ERN1 (Serine/threonine-protein kinase/endoribonuclease IRE1) in Homo sapiens [O75460]

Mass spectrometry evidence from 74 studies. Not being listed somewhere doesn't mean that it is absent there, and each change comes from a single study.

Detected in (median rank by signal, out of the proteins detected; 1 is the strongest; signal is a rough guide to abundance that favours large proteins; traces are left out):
- D283 Med cells	no. 1300 of 9600 (1 study)
- HEK293T cells (Homo sapiens with Severe acute respiratory syndrome coronavirus 2)	no. 1300 of 5200 (1 study)
- KMS-34 cells	no. 1800 of 4700 (1 study)
- NCI-H929 cells	no. 2600 of 8500 (1 study)
- AMO-1 cells	no. 2200 of 5300 (1 study)
- RPMI-8226 cells	no. 2500 of 6200 (2 studies, 2300 to 2700)
- MM.1S cells	no. 2700 of 6100 (4 studies, 2000 to 3200)
- blood neutrophils	no. 2400 of 4400 (2 studies, 2200 to 2600)
- LNCaP cells	no. 3000 of 6400 (2 studies, 2800 to 3100)
- THP-1 macrophages (Homo sapiens with Vaccinia virus)	no. 3200 of 7200 (1 study)
- THP-1 macrophages	no. 3200 of 7100 (1 study)
- sperm	no. 3100 of 6800 (2 studies, 1300 to 4900)
- Huh7 cells	no. 3300 of 7300 (2 studies, 3000 to 3600)
- SU.86.86 cells	no. 3500 of 7900 (1 study)
- liver	no. 3500 of 7000 (2 studies, 2300 to 4700)
- T cells	no. 3200 of 5400 (1 study)
- neutrophils	no. 3200 of 5000 (1 study)
- interventricular septum	no. 3400 of 5400 (1 study)
- Ramos cells	no. 3900 of 6700 (2 studies, 3600 to 4200)
- MDA-MB-231 cells	no. 4600 of 9400 (3 studies, 4200 to 5500)
- JJN-3 cells	no. 4600 of 8400 (1 study)
- COR-L24 cells	no. 4800 of 8500 (1 study)
- HMy2.C1R cells	no. 4600 of 7700 (1 study)
- NCI-H660 cells	no. 5100 of 9500 (1 study)
- LP-1 cells	no. 4900 of 8100 (1 study)
- K562 cells	no. 4800 of 7300 (3 studies, 4300 to 5200)
- SW620 cells	no. 5100 of 7900 (1 study)
- A549 cells	no. 5600 of 9400 (2 studies, 5400 to 5800)
- HepG2 cells	no. 5400 of 8500 (3 studies, 4500 to 6000)
- H441 cells	no. 5200 of 7600 (1 study)
- PSN1 cells	no. 5700 of 8900 (1 study)
- SK-MEL-28 cells	no. 6400 of 11000 (1 study)
- LS180 cells	no. 6400 of 11000 (1 study)
- cultured cancer cells	no. 5600 of 8300 (1 study)
- TT cells	no. 5600 of 8100 (1 study)
- HEK293 cells	no. 6000 of 8700 (1 study)
- HCT116 cells	no. 7000 of 11000 (1 study)

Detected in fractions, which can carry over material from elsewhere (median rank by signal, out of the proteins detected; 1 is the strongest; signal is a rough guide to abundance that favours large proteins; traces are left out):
- HEK293T cells, SEC61b-positive ER membrane vesicles	no. 360 of 1700 (1 study)
- HEK293T cells, REEP5-positive ER membrane vesicles	no. 1000 of 3700 (1 study)

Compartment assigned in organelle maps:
- endoplasmic reticulum, including peroxisome	HCC827 cells, NCI-H322 cells
- endoplasmic reticulum	HEK293 cells, A549 cells

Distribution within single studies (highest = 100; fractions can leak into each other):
- MN-60 cells 100, P12-ICHIKAWA cells 95, ALL-SIL cells 88, TALL-104 cells 82, down to COG-LL-394h cells 19
- SU.86.86 cells 100, COR-L24 cells 49, TT cells 25, KYSE-270 cells 3
- fractions of HEK293T cells: REEP5-positive ER membrane vesicles 100, microsomes 14, whole 6
- fractions of HEK293T cells: SEC61b-positive ER membrane vesicles 100, microsomes 10, whole 5

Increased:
- primary B cells isolated from human peripheral blood and cultured; EBV infection (4 days) vs uninfected: 1.7x (n=3)
- primary B cells isolated from human peripheral blood and cultured; EBV infection (7 days) vs uninfected: 1.6x (n=3)
- primary B cells isolated from human peripheral blood and cultured; EBV infection (14 days) vs uninfected: 2.3x (n=3)
- primary B cells isolated from human peripheral blood and cultured; EBV infection (28 days) vs uninfected: 3.7x (n=3)
- human Calu-3 lung adenocarcinoma cells; alpha variant SARS-CoV-2 (7 days) vs not infected: 1.4x (n=3)
- cultured human cells (FamC set); Torin plus ATR inhibitor vs Torin alone: 1.8x (n=4)
- cultured human cells; FBL knockdown vs scrambled control, 96 h: 1.3x (n=3)
- cultured human cells; STM METTL3 inhibitor vs DMSO: 1.4x (n=4)
- human HCT116 cells with auxin-inducible degron-tagged UPF1; auxin-induced UPF1 depletion (12 h) vs DMSO: 1.7x (n=3)
- human HCT116 cells with auxin-inducible degron-tagged UPF1; auxin-induced UPF1 depletion (15 h) vs DMSO: 2.1x (n=5)
- human HCT116 cells with auxin-inducible degron-tagged UPF1; auxin-induced UPF1 depletion (18 h) vs DMSO: 2.3x (n=5)
- human HCT116 cells with auxin-inducible degron-tagged UPF1; auxin-induced UPF1 depletion (24 h) vs DMSO: 2.2x (n=4)
- human HEK cells with inducible His-tagged AFG3L2; doxycycline-induced AFG3L2 E408Q vs uninduced (DMSO): 1.6x (n=5)
- human HEK cells with inducible His-tagged SPG7; doxycycline-induced SPG7 E409Q vs uninduced (DMSO): 2.9x (n=5)
- human HepG2 hepatoma cells; acetaminophen plus interleukin-6 vs interleukin-6 alone: 2.4x (n=3)
- human HMC3 microglial cells; narciclasine (24 h) vs DMSO: 1.7x (n=3)
- human HT-1080 fibrosarcoma cells; elesclomol with CuCl2 vs vehicle (DMSO): 1.3x (n=3)
- human Huh7.5 hepatoma cells transduced with lentivirus; dengue virus 2 infection vs mock, in empty-vector control cells: 2.1x (n=5)
- H9 human embryonic stem cells differentiating into induced neurons by NGN2 induction; day 1 vs day 0 of neuronal differentiation: 1.4x (n=2)
- H9 human embryonic stem cells differentiating into induced neurons by NGN2 induction; day 2 vs day 0 of neuronal differentiation: 1.8x (n=2)
- H9 human embryonic stem cells differentiating into induced neurons by NGN2 induction; day 4 vs day 0 of neuronal differentiation: 1.4x (n=2)
- H9 human embryonic stem cells differentiating into induced neurons by NGN2 induction; day 8 vs day 0 of neuronal differentiation: 1.9x (n=2); this study has 2 more such comparisons
- human Ff-I01 iPSCs differentiated into hepatocyte-like cells in 2D culture; day 4 of differentiation vs day 0 iPSCs: 2.5x (n=2)
- human Ff-I01 iPSCs differentiated into hepatocyte-like cells in 2D culture; day 7 of differentiation vs day 0 iPSCs: 3.4x (n=3)
- human Ff-I01 iPSCs differentiated into hepatocyte-like cells in 2D culture; day 9 of differentiation vs day 0 iPSCs: 2.2x (n=3)
- human Ff-I01 iPSCs differentiated into hepatocyte-like cells in 2D culture; day 11 of differentiation vs day 0 iPSCs: 2.4x (n=3); this study has 3 more such comparisons
- human JMSU1 bladder cancer cells; erdafitinib-resistant vs parental: 1.7x (n=3)
- human LNCaP prostate cancer cells vs human RWPE-1 benign prostate epithelial cells; LNCaP prostate cancer cells vs benign RWPE-1 cells, both in MEM: 1.9x (n=3)
- human LNCaP cells grown in charcoal-stripped serum medium; 10 nM R1881 vs ethanol vehicle: 3.3x (n=3)
- human LNCaP cells; compound T (48 h) vs DMSO: 6.3x (n=3)
- human MDA-MB-231 breast cancer cells; WEHI-092 (10 µM, 24 h) vs DMSO: 1.6x (n=5)
- human MDA-MB-231 breast cancer cells; WEHI-092 (24 h) vs DMSO: 1.6x (n=5)
- human NCI-H1944 lung adenocarcinoma cells; IFN-γ (48 h) vs no IFN-γ, both with negative control siRNA: 1.7x (n=3)
- human NCI-H1944 lung adenocarcinoma cells; IFN-γ (48 h) vs no IFN-γ, both with PTP4A1 siRNA: 1.8x (n=3)
- human NCI-H660 cells; compound T (48 h) vs DMSO: 1.6x (n=3)
- human PC3 cells; compound T (48 h) vs DMSO: 7x (n=3)
- human PC-3 prostate cancer cells; β-boswellic acid (50 µM, 48 h) vs untreated: 3.5x (n=3)
- human SEM B-cell acute lymphoblastic leukemia cells carrying an auxin-inducible degron on CTCF; CTCF degradation by IAA (24 h) vs untreated: 1.4x (n=3)
- human SEM B-cell acute lymphoblastic leukemia cells carrying an auxin-inducible degron on CTCF; CTCF degradation by IAA (48 h) vs untreated: 1.4x (n=3)
- in vitro differentiated human SGBS adipocytes; 10 µM TBBPA vs DMSO (4 days): 2.9x (n=4)
- in vitro differentiated human SGBS adipocytes; 10 µM TCBPA vs DMSO (4 days): 2.4x (n=4)
- in vitro differentiated human SGBS adipocytes; 10 µM TBBPA vs DMSO (8 days): 4.2x (n=4)
- in vitro differentiated human SGBS adipocytes; 10 µM TCBPA vs DMSO (8 days): 3.1x (n=4)
- human SW1222 colorectal cancer cells; hypoxia vs normoxia, both at pH 6.4: 2.8x (n=3)
- human SW620 colorectal adenocarcinoma cells vs human SW480 colorectal adenocarcinoma cells; SW620 vs SW480 cells: 2.8x (n=3)
- urine of people in living kidney transplantation; recipients 4 weeks after transplantation vs donors before transplantation: 2.6x (n=23)
- human WERI-RB1 retinoblastoma cells; etoposide-resistant WERI-ETOR vs parental WERI-RB1: 2.5x (n=5)

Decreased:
- cultured human cells (FamC set); Torin vs DMSO: 1.4x (n=4)
- human MCF7 breast cancer cells; long-term estrogen-deprived (LTED) vs parental, both serum-starved and unstimulated: quantified only in parental 0 min (n=3)
- human MCF7 breast cancer cells; long-term estrogen-deprived (LTED) cells in their own estrogen-free medium vs parental cells in normal medium: 1.7x (n=3)

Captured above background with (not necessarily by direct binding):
- streptavidin pull-downs of biotinylated proteins from human HMC-1.2 mast cell leukemia cells expressing IRE1α-TurboID vs streptavidin pull-downs of biotinylated proteins from human HMC-1.2 mast cell leukemia cells expressing V5-TurboID; IRE1α-TurboID vs V5-TurboID control, both with DMSO: quantified only in IRE1a DMSO (n=3)
- streptavidin pull-downs of biotinylated proteins from human HMC-1.2 mast cell leukemia cells expressing IRE1α-TurboID vs streptavidin pull-downs of biotinylated proteins from human HMC-1.2 mast cell leukemia cells expressing V5-TurboID; IRE1α-TurboID vs V5-TurboID control, both with tunicamycin: 210x (n=3)
- anti-FLAG pull-downs from human LS174T colon epithelial cells; IRE1α-FLAG pull-down vs control without transgene: quantified only in IRE1α-FLAG (n=3)

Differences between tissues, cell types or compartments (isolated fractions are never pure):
- Homo sapiens CD4+ T cells; membrane/organelle fraction vs cytosol, resting cells: 4x higher (n=3)
- human HEK293T cells expressing cleavable epitope-tagged SEC61b; microsomes vs cell lysate: 2.2x higher (n=3)

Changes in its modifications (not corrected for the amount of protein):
- S729 phosphorylation (O75460): human HepG2 cells; 10% serum (10 min) vs untreated: 2.9x lower (n=4)